**Human SGBS adipocytes exposed to 10 µM tetrachlorobisphenol S for 4 days versus DMSO vehicle**

Adipocytes derived from the human SGBS preadipocyte strain were exposed for 4 days to tetrachlorobisphenol S (TCBPS), a chlorinated analogue of bisphenol S, or to DMSO vehicle. Halogenated bisphenol alternatives are being examined for effects on adipocyte metabolism, including possible activation of the nuclear receptor PPARγ.

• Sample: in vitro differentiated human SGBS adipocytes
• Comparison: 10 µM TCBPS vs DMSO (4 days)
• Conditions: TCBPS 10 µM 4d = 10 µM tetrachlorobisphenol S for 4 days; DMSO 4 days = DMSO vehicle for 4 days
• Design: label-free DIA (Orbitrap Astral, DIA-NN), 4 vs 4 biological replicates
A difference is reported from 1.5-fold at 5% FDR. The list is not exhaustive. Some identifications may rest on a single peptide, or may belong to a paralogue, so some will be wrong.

Of 8223 proteins compared, 120 were higher and 107 lower in “TCBPS 10 µM 4d” than in “DMSO 4 days”.

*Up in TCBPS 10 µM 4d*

| gene | name | fold change | q |
| --- | --- | --- | --- |
| PCK1 | Phosphoenolpyruvate carboxykinase, cytosolic [GTP] | 5.3x | 8e-05 |
| PLIN5 | Perilipin-5 | 4.1x | 0.003 |
| RAB19 | Ras-related protein Rab-19 | 4.1x | 0.001 |
| PDK4 | [Pyruvate dehydrogenase (acetyl-transferring)] kinase isozyme 4, mitochondrial | 4x | 0.002 |
| KLHL31 | Kelch-like protein 31 | 3.9x | 0.04 |
| IL1B | Interleukin-1 beta | 3.6x | 0.005 |
| FAM193A | Protein FAM193A | 3.6x | 0.04 |
| FAR2 | Fatty acyl-CoA reductase 2 | 3.5x | 0.002 |
| OFD1 | Centriole and centriolar satellite protein OFD1 | 3.3x | 0.03 |
| C19orf25 | UPF0449 protein C19orf25 | 3.3x | 0.03 |
| LPL | Lipoprotein lipase | 3.3x | 0.05 |
| PDZD2 | PDZ domain-containing protein 2 | 2.8x | 0.003 |
| OAS1 | 2'-5'-oligoadenylate synthase 1 | 2.8x | 0.002 |
| MCRIP2 | MAPK regulated corepressor interacting protein 2 | 2.8x | 0.03 |
| NXPH4 | Neurexophilin-4 | 2.8x | 0.003 |
| CHCHD10 | Coiled-coil-helix-coiled-coil-helix domain-containing protein 10, mitochondrial | 2.7x | 0.04 |
| KLHL25 | Kelch-like protein 25 | 2.7x | 0.03 |
| ANGPTL4 | Angiopoietin-related protein 4 | 2.6x | 0.02 |
| RBM24 | RNA-binding protein 24 | 2.6x | 0.007 |
| AGMO | Alkylglycerol monooxygenase | 2.6x | 0.04 |
| PKP2 | Plakophilin-2 | 2.6x | 0.004 |
| ADIPOQ | Adiponectin | 2.4x | 0.001 |
| OASL | 2'-5'-oligoadenylate synthase-like protein | 2.4x | 0.004 |
| TRAF3IP2 | E3 ubiquitin ligase TRAF3IP2 | 2.4x | 0.002 |
| BBOX1 | Gamma-butyrobetaine dioxygenase | 2.4x | 0.05 |
| SGK2 | Serine/threonine-protein kinase Sgk2 | 2.3x | 0.05 |
| PALMD | Palmdelphin | 2.3x | 0.03 |
| KCNAB1 | Voltage-gated potassium channel subunit beta-1 | 2.3x | 0.05 |
| IRGQ | Immunity-related GTPase family Q protein | 2.2x | 0.01 |
| HSPE1 | 10 kDa heat shock protein, mitochondrial | 2.2x | 0.03 |
| SLC4A4 | Electrogenic sodium bicarbonate cotransporter 1 | 2.2x | 0.02 |
| GARRE1 | Granule associated Rac and RHOG effector protein 1 | 2.2x | 0.02 |
| AKAP1 | A-kinase anchor protein 1, mitochondrial | 2.2x | 0.0007 |
| PFKFB3 | 6-phosphofructo-2-kinase/fructose-2,6-bisphosphatase 3 | 2.2x | 0.02 |
| HCAR3 | Hydroxycarboxylic acid receptor 3 | 2.2x | 0.008 |
| PPP1R14B | Protein phosphatase 1 regulatory subunit 14B | 2.2x | 0.05 |
| TRABD2A | Metalloprotease TIKI1 | 2.2x | 0.01 |
| BHMT2 | S-methylmethionine--homocysteine S-methyltransferase BHMT2 | 2.2x | 0.02 |
| KCNB1 | Potassium voltage-gated channel subfamily B member 1 | 2.1x | 0.02 |
| MAGED4 | Melanoma-associated antigen D4 | 2.1x | 0.03 |
| MYZAP | Myocardial zonula adherens protein | 2.1x | 0.02 |
| RAB20 | Ras-related protein Rab-20 | 2.1x | 0.01 |
| MRAP | Melanocortin-2 receptor accessory protein | 2x | 0.02 |
| PLIN4 | Perilipin-4 | 2x | 0.0007 |
| SLC25A33 | Solute carrier family 25 member 33 | 2x | 0.03 |
| VMA22 | Vacuolar ATPase assembly protein VMA22 | 2x | 0.05 |
| CCDC85B | Coiled-coil domain-containing protein 85B | 2x | 0.01 |
| SPAG1 | Sperm-associated antigen 1 | 2x | 0.005 |
| ELMOD3 | ELMO domain-containing protein 3 | 2x | 0.05 |
| AMBRA1 | Activating molecule in BECN1-regulated autophagy protein 1 | 2x | 0.03 |
| SRCIN1 | SRC kinase signaling inhibitor 1 | 1.9x | 0.04 |
| MYCBP | c-Myc-binding protein | 1.9x | 0.02 |
| MMD | Monocyte to macrophage differentiation factor | 1.9x | 0.02 |
| AP3S2 | AP-3 complex subunit sigma-2 | 1.9x | 0.03 |
| LSM7 | U6 snRNA-associated Sm-like protein LSm7 | 1.9x | 0.05 |
| SLC22A3 | Solute carrier family 22 member 3 | 1.9x | 0.03 |
| SPRY1 | Protein sprouty homolog 1 | 1.9x | 0.02 |
| FZD4 | Frizzled-4 | 1.9x | 0.05 |
| POLR2K | DNA-directed RNA polymerases I, II, and III subunit RPABC4 | 1.9x | 0.02 |
| FBXO9 | F-box only protein 9 | 1.8x | 0.006 |
| ABHD3 | Phospholipase ABHD3 | 1.8x | 0.01 |
| UBE2N | Ubiquitin-conjugating enzyme E2 N | 1.8x | 0.02 |
| AAMDC | Mth938 domain-containing protein | 1.8x | 0.05 |
| SLC27A3 | Long-chain fatty acid transport protein 3 | 1.8x | 0.02 |
| GLRX2 | Glutaredoxin-2, mitochondrial | 1.8x | 0.02 |
| PLAAT3 | Phospholipase A and acyltransferase 3 | 1.8x | 0.004 |
| TLE1 | Transducin-like enhancer protein 1 | 1.8x | 0.02 |
| ST3GAL4 | CMP-N-acetylneuraminate-beta-galactosamide-alpha-2,3-sialyltransferase 4 | 1.8x | 0.007 |
| PRPF38A | Pre-mRNA-splicing factor 38A | 1.8x | 0.03 |
| GPT2 | Alanine aminotransferase 2 | 1.8x | 0.01 |
| SECISBP2L | Selenocysteine insertion sequence-binding protein 2-like | 1.8x | 0.02 |
| PDE1B | Dual specificity calcium/calmodulin-dependent 3',5'-cyclic nucleotide phosphodiesterase 1B | 1.8x | 0.02 |
| CEBPA | CCAAT/enhancer-binding protein alpha | 1.8x | 0.02 |
| PREX1 | Phosphatidylinositol 3,4,5-trisphosphate-dependent Rac exchanger 1 protein | 1.8x | 0.03 |
| ADAM12 | Disintegrin and metalloproteinase domain-containing protein 12 | 1.8x | 0.03 |
| CLUH | Clustered mitochondria protein homolog | 1.7x | 0.03 |
| PPIA | Peptidyl-prolyl cis-trans isomerase A | 1.7x | 0.03 |
| TXLNG | Gamma-taxilin | 1.7x | 0.005 |
| PDP2 | [Pyruvate dehydrogenase [acetyl-transferring]]-phosphatase 2, mitochondrial | 1.7x | 0.03 |
| TBC1D9 | TBC1 domain family member 9 | 1.7x | 0.04 |
| BSCL2 | Seipin | 1.7x | 0.005 |
| PRKCD | Protein kinase C delta type | 1.7x | 0.01 |
| NAV1 | Neuron navigator 1 | 1.7x | 0.0007 |
| RBM22 | Pre-mRNA-splicing factor RBM22 | 1.7x | 0.03 |
| NR1H3 | Oxysterols receptor LXR-alpha | 1.7x | 0.03 |
| MMP15 | Matrix metalloproteinase-15 | 1.7x | 0.03 |
| SLC19A1 | Reduced folate transporter | 1.7x | 0.01 |
| CD14 | Monocyte differentiation antigen CD14 | 1.7x | 0.03 |
| STYX | Serine/threonine/tyrosine-interacting protein | 1.7x | 0.04 |
| AQP7 | Aquaporin-7 | 1.6x | 0.05 |
| LACTB2 | Endoribonuclease LACTB2 | 1.6x | 0.05 |
| MRPL49 | Large ribosomal subunit protein mL49 | 1.6x | 0.03 |
| TMEM268 | Transmembrane protein 268 | 1.6x | 0.03 |
| NT5DC3 | 5'-nucleotidase domain-containing protein 3 | 1.6x | 0.004 |
| PLA2R1 | Secretory phospholipase A2 receptor | 1.6x | 0.03 |
| ZYG11B | Protein zyg-11 homolog B | 1.6x | 0.01 |
| PEX3 | Peroxisomal biogenesis factor 3 | 1.6x | 0.02 |
| TANC2 | Protein TANC2 | 1.6x | 0.008 |
| BLTP3A | Bridge-like lipid transfer protein family member 3A | 1.6x | 0.02 |
| ADAMTS12 | A disintegrin and metalloproteinase with thrombospondin motifs 12 | 1.6x | 0.04 |
| PRKAR1B | cAMP-dependent protein kinase type I-beta regulatory subunit | 1.6x | 0.05 |
| FGR | Tyrosine-protein kinase Fgr | 1.6x | 0.04 |
| TRHDE | Thyrotropin-releasing hormone-degrading ectoenzyme | 1.6x | 0.04 |
| ATG12 | Ubiquitin-like protein ATG12 | 1.6x | 0.01 |
| KANK1 | KN motif and ankyrin repeat domain-containing protein 1 | 1.6x | 0.02 |
| MAPK11 | Mitogen-activated protein kinase 11 | 1.6x | 0.03 |
| WBP2 | WW domain-binding protein 2 | 1.6x | 0.02 |
| CYP51A1 | Lanosterol 14-alpha demethylase | 1.6x | 0.03 |
| PRDX5 | Peroxiredoxin-5, mitochondrial | 1.6x | 0.02 |
| AVEN | Cell death regulator Aven | 1.5x | 0.03 |
| PEX1 | Peroxisomal ATPase PEX1 | 1.5x | 0.01 |
| NEDD4L | E3 ubiquitin-protein ligase NEDD4-like | 1.5x | 0.02 |
| SC5D | Lathosterol oxidase | 1.5x | 0.01 |
| SNW1 | SNW domain-containing protein 1 | 1.5x | 0.04 |
| PEX26 | Peroxisome assembly protein 26 | 1.5x | 0.03 |
| DGKQ | Diacylglycerol kinase theta | 1.5x | 0.01 |
| RNF187 | E3 ubiquitin-protein ligase RNF187 | 1.5x | 0.04 |
| STK17B | Serine/threonine-protein kinase 17B | 1.5x | 0.04 |
| DUS2 | tRNA-dihydrouridine(20) synthase [NAD(P)+]-like | 1.5x | 0.01 |
| STAU1 | Double-stranded RNA-binding protein Staufen homolog 1 | 1.5x | 0.03 |

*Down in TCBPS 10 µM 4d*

| symbol | description | fold change | q |
| --- | --- | --- | --- |
| H2AC11/H2AC18/H2AC12/… | Histone H2A type 1 | 4.4x | 0.03 |
| ATP1A2 | Sodium/potassium-transporting ATPase subunit alpha-2 | 3.2x | 0.007 |
| H2BC18/H2BC9/H2BC5/… | Histone H2B type 2-F | 3x | 0.003 |
| KDELR3 | ER lumen protein-retaining receptor 3 | 2.7x | 0.05 |
| IFITM3 | Interferon-induced transmembrane protein 3 | 2.6x | 0.004 |
| GSTA4 | Glutathione S-transferase A4 | 2.5x | 0.003 |
| PPL | Periplakin | 2.5x | 0.03 |
| H4C1 | Histone H4 | 2.4x | 0.007 |
| ALS2CL | ALS2 C-terminal-like protein | 2.4x | 0.04 |
| H3-7 | Histone H3-7 | 2.4x | 0.01 |
| TMEM237 | Transmembrane protein 237 | 2.3x | 0.04 |
| DBN1 | Drebrin | 2.3x | 0.04 |
| NDUFA1 | NADH dehydrogenase [ubiquinone] 1 alpha subcomplex subunit 1 | 2.3x | 0.02 |
| RET | Proto-oncogene tyrosine-protein kinase receptor Ret | 2.2x | 0.03 |
| CNTNAP1 | Contactin-associated protein 1 | 2.2x | 0.0007 |
| CD59 | CD59 glycoprotein | 2.2x | 0.02 |
| COL15A1 | Collagen alpha-1(XV) chain | 2.2x | 0.008 |
| CYP27A1 | Sterol 26-hydroxylase, mitochondrial | 2.1x | 0.01 |
| PINX1 | PIN2/TERF1-interacting telomerase inhibitor 1 | 2.1x | 0.04 |
| SNCG | Gamma-synuclein | 2.1x | 0.03 |
| ABCA6 | ATP-binding cassette sub-family A member 6 | 2.1x | 0.005 |
| NID2 | Nidogen-2 | 2x | 0.002 |
| MACROH2A2 | Core histone macro-H2A.2 | 2x | 0.03 |
| MARCKS | Myristoylated alanine-rich C-kinase substrate | 2x | 0.05 |
| EPS8L2 | Epidermal growth factor receptor kinase substrate 8-like protein 2 | 2x | 0.0007 |
| TRIM22 | E3 ubiquitin-protein ligase TRIM22 | 2x | 0.004 |
| ACSL6 | Long-chain-fatty-acid--CoA ligase 6 | 2x | 0.03 |
| TNS2 | Tensin-2 | 2x | 0.01 |
| PLXND1 | Plexin-D1 | 2x | 0.01 |
| CD200 | OX-2 membrane glycoprotein | 1.9x | 0.05 |
| NCAM2 | Neural cell adhesion molecule 2 | 1.9x | 0.02 |
| CLU | Clusterin | 1.9x | 0.03 |
| CYGB | Cytoglobin | 1.9x | 0.02 |
| H2BC11/H2BC21 | Histone H2B type 1-J | 1.9x | 0.002 |
| TIMP4 | Metalloproteinase inhibitor 4 | 1.9x | 0.04 |
| H2AX | Histone H2AX | 1.9x | 0.002 |
| CAMP | Cathelicidin antimicrobial peptide | 1.9x | 0.04 |
| ADCY9 | Adenylate cyclase type 9 | 1.9x | 0.03 |
| HMGN1 | Non-histone chromosomal protein HMG-14 | 1.9x | 0.03 |
| MKRN1 | E3 ubiquitin-protein ligase makorin-1 | 1.9x | 0.04 |
| RBBP4 | Histone-binding protein RBBP4 | 1.8x | 0.02 |
| SH3PXD2B | SH3 and PX domain-containing protein 2B | 1.8x | 0.003 |
| IFT25 | Intraflagellar transport protein 25 homolog | 1.8x | 0.01 |
| EPHA4 | Ephrin type-A receptor 4 | 1.8x | 0.03 |
| ITGB2 | Integrin beta-2 | 1.8x | 0.03 |
| FAS | Tumor necrosis factor receptor superfamily member 6 | 1.8x | 0.02 |
| HTRA1 | Serine protease HTRA1 | 1.8x | 0.007 |
| AHNAK | Neuroblast differentiation-associated protein AHNAK | 1.8x | 0.01 |
| FBLN2 | Fibulin-2 | 1.8x | 0.003 |
| PDZRN3 | E3 ubiquitin-protein ligase PDZRN3 | 1.8x | 0.03 |
| KLF13 | Krueppel-like factor 13 | 1.8x | 0.03 |
| CD81 | CD81 antigen | 1.8x | 0.002 |
| OSBPL5 | Oxysterol-binding protein-related protein 5 | 1.8x | 0.02 |
| TRAM2 | Translocating chain-associated membrane protein 2 | 1.8x | 0.02 |
| WLS | Protein wntless homolog | 1.8x | 0.01 |
| MRC2 | C-type mannose receptor 2 | 1.8x | 0.003 |
| COL3A1 | Collagen alpha-1(III) chain | 1.7x | 0.003 |
| LMBRD1 | Lysosomal cobalamin transport escort protein LMBD1 | 1.7x | 0.03 |
| H1-5 | Histone H1.5 | 1.7x | 0.03 |
| FHOD1 | FH1/FH2 domain-containing protein 1 | 1.7x | 0.02 |
| COL6A1 | Collagen alpha-1(VI) chain | 1.7x | 0.02 |
| TMBIM6 | Bax inhibitor 1 | 1.7x | 0.04 |
| PLAUR | Urokinase plasminogen activator surface receptor | 1.7x | 0.02 |
| H2AZ2/H2AZ1 | Histone H2A.V | 1.7x | 0.05 |
| MRGPRF | Mas-related G-protein coupled receptor member F | 1.7x | 0.02 |
| TMEM256 | Transmembrane protein 256 | 1.7x | 0.03 |
| C1S | Complement C1s subcomponent | 1.7x | 0.02 |
| LPAR1 | Lysophosphatidic acid receptor 1 | 1.7x | 0.03 |
| NAV3 | Neuron navigator 3 | 1.7x | 0.03 |
| ENG | Endoglin | 1.7x | 0.02 |
| AGRN | Agrin | 1.7x | 0.01 |
| MICALL2 | MICAL-like protein 2 | 1.7x | 0.01 |
| DMAC1 | Distal membrane-arm assembly complex protein 1 | 1.7x | 0.04 |
| RAB31 | Ras-related protein Rab-31 | 1.7x | 0.03 |
| CA12 | Carbonic anhydrase 12 | 1.6x | 0.01 |
| ARHGEF17 | Rho guanine nucleotide exchange factor 17 | 1.6x | 0.003 |
| UPP1 | Uridine phosphorylase 1 | 1.6x | 0.003 |
| DUSP14 | Dual specificity protein phosphatase 14 | 1.6x | 0.04 |
| TSPAN4 | Tetraspanin-4 | 1.6x | 0.02 |
| DSE | Dermatan-sulfate epimerase | 1.6x | 0.006 |
| CRIP2 | Cysteine-rich protein 2 | 1.6x | 0.02 |
| H1-4 | Histone H1.4 | 1.6x | 0.03 |
| MARK3 | MAP/microtubule affinity-regulating kinase 3 | 1.6x | 0.02 |
| HMGB1 | High mobility group protein B1 | 1.6x | 0.05 |
| EPB41L1 | Band 4.1-like protein 1 | 1.6x | 0.03 |
| DAB2 | Disabled homolog 2 | 1.6x | 0.003 |
| SERPINE2 | Glia-derived nexin | 1.6x | 0.02 |
| SLC2A1 | Solute carrier family 2, facilitated glucose transporter member 1 | 1.5x | 0.02 |
| MAN1A1 | Mannosyl-oligosaccharide 1,2-alpha-mannosidase IA | 1.5x | 0.05 |
| LAMA2 | Laminin subunit alpha-2 | 1.5x | 0.04 |
| COL6A2 | Collagen alpha-2(VI) chain | 1.5x | 0.05 |
| ADAMTS1 | A disintegrin and metalloproteinase with thrombospondin motifs 1 | 1.5x | 0.04 |
| SRGAP1 | SLIT-ROBO Rho GTPase-activating protein 1 | 1.5x | 0.02 |
| ARHGEF10 | Rho guanine nucleotide exchange factor 10 | 1.5x | 0.04 |
| HDGFL2 | Hepatoma-derived growth factor-related protein 2 | 1.5x | 0.02 |
| RBKS | Ribokinase | 1.5x | 0.05 |
| TNFAIP2 | Tumor necrosis factor alpha-induced protein 2 | 1.5x | 0.02 |
| CDS2 | Phosphatidate cytidylyltransferase 2 | 1.5x | 0.03 |
| PTPN14 | Tyrosine-protein phosphatase non-receptor type 14 | 1.5x | 0.04 |
| ITGA5 | Integrin alpha-5 | 1.5x | 0.03 |
| DOK1 | Docking protein 1 | 1.5x | 0.03 |
| VSIG10L | V-set and immunoglobulin domain-containing protein 10-like | 1.5x | 0.05 |
| SLFN5 | Schlafen family member 5 | 1.5x | 0.03 |

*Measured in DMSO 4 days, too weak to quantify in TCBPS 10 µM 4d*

| gene name | protein | replicates detected |
| --- | --- | --- |
| CEP85 | Centrosomal protein of 85 kDa | 4/4 |
| H2AC21 | Histone H2A type 2-B | 4/4 |
| TFPI2 | Tissue factor pathway inhibitor 2 | 4/4 |
| MX2 | Interferon-induced GTP-binding protein Mx2 | 4/4 |

PCK1, PLIN5, PDK4, LPL, ANGPTL4 and ADIPOQ are among the strongest increases. All of these are well-known PPARγ targets in adipocytes, and the pattern resembles the response to rosiglitazone. Core histones H2A, H2B and H4 are notably lower in treated cells.